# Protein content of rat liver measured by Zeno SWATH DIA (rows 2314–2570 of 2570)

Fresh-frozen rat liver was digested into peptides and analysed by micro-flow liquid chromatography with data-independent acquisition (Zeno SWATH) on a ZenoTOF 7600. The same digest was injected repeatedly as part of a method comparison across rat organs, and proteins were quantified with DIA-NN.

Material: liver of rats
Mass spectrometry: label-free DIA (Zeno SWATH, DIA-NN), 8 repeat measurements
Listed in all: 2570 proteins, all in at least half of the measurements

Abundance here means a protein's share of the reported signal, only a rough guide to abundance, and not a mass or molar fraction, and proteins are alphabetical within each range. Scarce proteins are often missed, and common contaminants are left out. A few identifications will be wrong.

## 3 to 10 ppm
Acetoacetyl-CoA synthetase (Aacs); Palmitoyl-protein thioesterase ABHD10, mitochondrial (Abhd10); Phosphatidylserine lipase ABHD16A (Abhd16a); Acyl-CoA-binding domain-containing protein 6 (Acbd6); Arf-GAP with dual PH domain-containing protein 2 (Adap2); Alkyldihydroxyacetonephosphate synthase, peroxisomal (Agps); A-kinase anchor protein 13 (Akap13); RAC-alpha serine/threonine-protein kinase (Akt1); 5-aminolevulinate synthase, non-specific, mitochondrial (Alas1); Ankyrin repeat and LEM domain-containing protein 2 (Ankle2); Amine oxidase [copper-containing] 3 (Aoc3); Arfaptin-2 (Arfip2); Rho GTPase-activating protein 29 (Arhgap29); Autophagy protein 5 (Atg5); Ubiquitin-like modifier-activating enzyme ATG7 (Atg7); Ataxin-3 (Atxn3); Zinc-alpha-2-glycoprotein (Azgp1); Branched-chain-amino-acid aminotransferase, mitochondrial (Bcat2); Dehydrogenase/reductase SDR family member 6 (Bdh2); UPF0696 protein C11orf68 homolog (Bles03).
Bystin (Bysl); CD82 antigen (Cd82); CD99 antigen-like protein 2 (Cd99l2); Hsp90 co-chaperone Cdc37-like 1 (Cdc37l1); Serine/threonine-protein kinase MRCK alpha (Cdc42bpa); Cdc42 effector protein 1 (Cdc42ep1); Cyclin-dependent kinase 11B (Cdk11b); Cyclin-dependent kinase 18 (Cdk18); Cyclin-dependent kinase 2 (Cdk2); Cilia- and flagella-associated protein 36 (Cfap36); Anamorsin (Ciapin1); C-type lectin domain family 2 member D11 (Clec2d11); Chloride intracellular channel protein 2 (Clic2); Methylosome subunit pICln (Clns1a); CCR4-NOT transcription complex subunit 10 (Cnot10); Conserved oligomeric Golgi complex subunit 6 (Cog6); Cleavage and polyadenylation specificity factor subunit 4 (Cpsf4); Cleavage and polyadenylation specificity factor subunit 7 (Cpsf7); Crooked neck-like protein 1 (Crnkl1); CREB-regulated transcription coactivator 2 (Crtc2).
Chondroitin sulfate proteoglycan 4 (Cspg4); Cysteine and glycine-rich protein 2 (Csrp2); Transcriptional repressor CTCF (Ctcf); Cathepsin S (Ctss); NADH-cytochrome b5 reductase 1 (Cyb5r1); Cytochrome b-245 chaperone 1 (Cybc1); Cytoglobin (Cygb); Cytochrome P450 4B1 (Cyp4b1); Aspartate--tRNA ligase, mitochondrial (Dars2); ATP-dependent RNA helicase DDX25 (Ddx25); ATP-dependent RNA helicase DHX30 (Dhx30); Disks large-associated protein 4 (Dlgap4); Dynein axonemal heavy chain 1 (Dnah1); DnaJ homolog subfamily C member 5 (Dnajc5); Dedicator of cytokinesis protein 9 (Dock9); Protein Dr1 (Dr1); tRNA-dihydrouridine(47) synthase [NAD(P)(+)]-like (Dus3l); Translation initiation factor eIF2B subunit alpha (Eif2b1); Translation initiation factor eIF2B subunit delta (Eif2b4); EARP and GARP complex-interacting protein 1 (Eipr1).
Engulfment and cell motility protein 3 (Elmo3); Elastin (Eln); Alpha-endosulfine (Ensa); Exocyst complex component 2 (Exoc2); Exocyst complex component 6 (Exoc6); Exosome complex component RRP45 (Exosc9); Protein FAM234A (Fam234a); F-box only protein 3 (Fbxo3); F-box only protein 30 (Fbxo30); Formin-binding protein 1-like (Fnbp1l); pre-rRNA 2'-O-ribose RNA methyltransferase FTSJ3 (Ftsj3); N-acetylgalactosamine-6-sulfatase (Galns); Glycerophosphodiester phosphodiesterase 1 (Gde1); GTPase IMAP family member 4 (Gimap4); ARF GTPase-activating protein GIT1 (Git1); Golgi SNAP receptor complex member 1 (Gosr1); Protein GPR107 (Gpr107); Glycogen synthase kinase-3 alpha (Gsk3a); GTP-binding protein 1 (Gtpbp1); GTP-binding protein 4 (Gtpbp4).
Intracellular hyaluronan-binding protein 4 (Habp4); Hepatoma-derived growth factor-related protein 2 (Hdgfl2); Hepatoma-derived growth factor-related protein 3 (Hdgfl3); Huntingtin (Htt); Interleukin-1 receptor accessory protein (Il1rap); Iron-responsive element-binding protein 2 (Ireb2); Probable E3 ubiquitin-protein ligase IRF2BPL (Irf2bpl); Iron-sulfur cluster assembly 1 homolog, mitochondrial (Isca1); T-cell immunomodulatory protein (Itfg1); Potassium voltage-gated channel subfamily A member 2 (Kcna2); Lipoyl synthase, mitochondrial (Lias); Volume-regulated anion channel subunit LRRC8D (Lrrc8d); Protein LTV1 homolog (Ltv1); Leucine zipper protein 1 (Luzp1); LYR motif-containing protein 1 (Lyrm1); Complex III assembly factor LYRM7 (Lyrm7); LYR motif-containing protein 9 (Lyrm9); Membrane-associated guanylate kinase, WW and PDZ domain-containing protein 1 (Magi1); Membrane-associated guanylate kinase, WW and PDZ domain-containing protein 3 (Magi3); Microtubule-associated protein RP/EB family member 2 (Mapre2).
Myristoylated alanine-rich C-kinase substrate (Marcks); MARCKS-related protein (Marcksl1); Serine/threonine-protein kinase MARK2 (Mark2); MAP/microtubule affinity-regulating kinase 3 (Mark3); Granzyme-like protein 2 (Mcpt10); Mapk-regulated corepressor-interacting protein 1 (Mcrip1); Mitofusin-1 (Mfn1); Calcium uptake protein 1, mitochondrial (Micu1); Target of rapamycin complex subunit LST8 (Mlst8); Large ribosomal subunit protein bL9m (Mrpl9); DNA mismatch repair protein Msh2 (Msh2); Unconventional myosin-Ia (Myo1a); N-alpha-acetyltransferase 25, NatB auxiliary subunit (Naa25); Nuclear cap-binding protein subunit 2 (Ncbp2); NADH dehydrogenase (ubiquinone) complex I, assembly factor 6 (Ndufaf6); Adaptin ear-binding coat-associated protein 2 (Necap2); Ephexin-1 (Ngef); Protein Niban 2 (Niban2); NIF3-like protein 1 (Nif3l1); Nischarin (Nisch).
Cytosolic Fe-S cluster assembly factor NUBP1 (Nubp1); Nucleoporin NUP35 (Nup35); Occludin (Ocln); Olfactomedin-like protein 1 (Olfml1); Origin recognition complex subunit 4 (Orc4); Ig lambda-2 chain C region (P20767); Paralemmin-1 (Palm); Programmed cell death protein 2 (Pdcd2); cGMP-dependent 3',5'-cyclic phosphodiesterase (Pde2a); [Pyruvate dehydrogenase [acetyl-transferring]]-phosphatase 1, mitochondrial (Pdp1); 3-phosphoinositide-dependent protein kinase 1 (Pdpk1); Peroxisomal membrane protein 11A (Pex11a); Phosphorylase b kinase regulatory subunit alpha, skeletal muscle isoform (Phka1); PIH1 domain-containing protein 1 (Pih1d1); Phosphoinositide 3-kinase regulatory subunit 4 (Pik3r4); Type 1 phosphatidylinositol 4,5-bisphosphate 4-phosphatase (Pip4p1); Serine/threonine-protein kinase N1 (Pkn1); Lysosomal phospholipase A and acyltransferase (Pla2g15); 1-phosphatidylinositol 4,5-bisphosphate phosphodiesterase beta-4 (Plcb4); Pleiotropic regulator 1 (Plrg1).
DNA-directed RNA polymerases I, II, and III subunit RPABC1 (Polr2e); Protein O-linked-mannose beta-1,4-N-acetylglucosaminyltransferase 2 (Pomgnt2); Peptidyl-prolyl cis-trans isomerase-like 3 (Ppil3); Inositol hexakisphosphate and diphosphoinositol-pentakisphosphate kinase 1 (Ppip5k1); Protein phosphatase 1 regulatory subunit 14A (Ppp1r14a); Serine/threonine-protein phosphatase 2A 55 kDa regulatory subunit B delta isoform (Ppp2r2d); cAMP-dependent protein kinase catalytic subunit beta (Prkacb); Prothymosin alpha (Ptma); Tyrosine-protein phosphatase non-receptor type 9 (Ptpn9); Receptor-type tyrosine-protein phosphatase C (Ptprc); Ras-related protein Rab-13 (Rab13); Ras-related protein Rab-7L1 (Rab29); Ras-related protein Rab-31 (Rab31); Ras-related protein Rab-4B (Rab4b); Ras GTPase-activating protein 1 (Rasa1); Ribonucleoprotein PTB-binding 1 (Raver1); RNA-binding protein 3 (Rbm3); RNA-binding protein 4B (Rbm4b); RNA-binding protein 5 (Rbm5); Reticulocalbin-3 (Rcn3).
ATP-dependent DNA helicase Q1 (Recql); Receptor expression-enhancing protein 4 (Reep4); E3 ubiquitin-protein ligase RING2 (Rnf2); RRP15-like protein (Rrp15); Ribosome biogenesis regulatory protein homolog (Rrs1); Protein strawberry notch homolog 1 (Sbno1); SR-related and CTD-associated factor 8 (Scaf8); Secretory carrier-associated membrane protein 1 (Scamp1); Sodium channel protein type 2 subunit alpha (Scn2a); Syndecan-4 (Sdc4); Syntenin-1 (Sdcbp); Septin-10 (Septin10); Protein Z-dependent protease inhibitor (Serpina10); Leukocyte elastase inhibitor A (Serpinb1a); Splicing factor 3B subunit 4 (Sf3b4); Sideroflexin-5 (Sfxn5); Serine/threonine-protein kinase Sgk2 (Sgk2); SH3 and multiple ankyrin repeat domains protein 3 (Shank3); Src kinase-associated phosphoprotein 2 (Skap2); Solute carrier family 23 member 1 (Slc23a1).
Mitochondrial outer membrane protein SLC25A46 (Slc25a46); Sodium-dependent phosphate transport protein 2B (Slc34a2); Solute carrier family 22 member 18 (Slc67a1); Solute carrier organic anion transporter family member 2A1 (Slco2a1); U1 small nuclear ribonucleoprotein C (Snrpc); Secreted phosphoprotein 24 (Spp2); SPRY domain-containing protein 7 (Spryd7); Sequestosome-1 (Sqstm1); Proto-oncogene tyrosine-protein kinase Src (Src); Serine/threonine-protein kinase 10 (Stk10); Sulfotransferase 2A6 (Sult2a6); DNA repair protein SWI5 homolog (Swi5); Synergin gamma (Synrg); Antigen peptide transporter 2 (Tap2); FAST kinase domain-containing protein 4 (Tbrg4); Tudor domain-containing protein 3 (Tdrd3); Testin (Tes); THO complex subunit 1 (Thoc1); Tubulointerstitial nephritis antigen-like (Tinagl1); Transmembrane 9 superfamily member 1 (Tm9sf1).
Tumor protein p53-inducible protein 11 (Tp53i11); EKC/KEOPS complex subunit Tprkb (Tprkb); TRAF-type zinc finger domain-containing protein 1 (Trafd1); Transient receptor potential cation channel subfamily V member 2 (Trpv2); Thioredoxin domain-containing protein 9 (Txndc9); Ubiquitin carboxyl-terminal hydrolase 19 (Usp19); Ubiquitin carboxyl-terminal hydrolase 4 (Usp4); von Hippel-Lindau disease tumor suppressor (Vhl); Spermatogenesis-defective protein 39 homolog (Vipas39); Vacuolar protein sorting-associated protein 33A (Vps33a); WW domain-binding protein 2 (Wbp2); Ribosome biogenesis protein WDR12 (Wdr12); WD repeat domain phosphoinositide-interacting protein 4 (Wdr45); WD repeat-containing protein 70 (Wdr70); Xaa-Pro aminopeptidase 3 (Xpnpep3); Ubiquitin thioesterase OTU1 (Yod1); Zinc finger CCCH domain-containing protein 14 (Zc3h14); Zinc finger CCCH domain-containing protein 18 (Zc3h18); AN1-type zinc finger protein 6 (Zfand6).

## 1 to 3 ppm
A-kinase anchor protein 8 (Akap8); Alkaline phosphatase, tissue-nonspecific isozyme (Alpl); Amyloid beta precursor like protein 2 (Aplp2); Bcl2-associated agonist of cell death (Bad); Ribosome biogenesis protein BOP1 (Bop1); Histone-arginine methyltransferase CARM1 (Carm1); Cyclin-dependent kinase 12 (Cdk12); Phosphatidate cytidylyltransferase 2 (Cds2); H(+)/Cl(-) exchange transporter 7 (Clcn7); CCR4-NOT transcription complex subunit 9 (Cnot9); Collagen alpha-1(II) chain (Col2a1); Deoxyribonuclease-2-alpha (Dnase2); Coagulation factor XIII A chain (F13a1); F-box/WD repeat-containing protein 5 (Fbxw5); Formin-binding protein 1 (Fnbp1); Glutamyl-tRNA(Gln) amidotransferase subunit C, mitochondrial (Gatc); GRIP and coiled-coil domain-containing protein 2 (Gcc2); Glycerophosphocholine phosphodiesterase GPCPD1 (Gpcpd1); Inositol monophosphatase 2 (Impa2); Jupiter microtubule associated homolog 1 (Jpt1); Phosphatidylinositol-3,5-bisphosphate 3-phosphatase MTMR6 (Mtmr6); NF-kappa-B inhibitor beta (Nfkbib).
RNA polymerase II-associated factor 1 homolog (Paf1); Phosphoprotein associated with glycosphingolipid-enriched microdomains 1 (Pag1); InaD-like protein (Patj); Procollagen-lysine,2-oxoglutarate 5-dioxygenase 1 (Plod1); Protein kinase C alpha type (Prkca); Receptor-type tyrosine-protein phosphatase alpha (Ptpra); mRNA export factor (Rae1); Protein Shroom2 (Shroom2); Anion exchange protein 2 (Slc4a2); Sodium/hydrogen exchanger 1 (Slc9a1); Serine/threonine-protein kinase 3 (Stk3); Synapsin-1 (Syn1); Transforming growth factor beta-1-induced transcript 1 protein (Tgfb1i1); Tetratricopeptide repeat protein 39B (Ttc39b); von Willebrand factor (Vwf).

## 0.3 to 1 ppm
Metallothionein-2 (Mt2).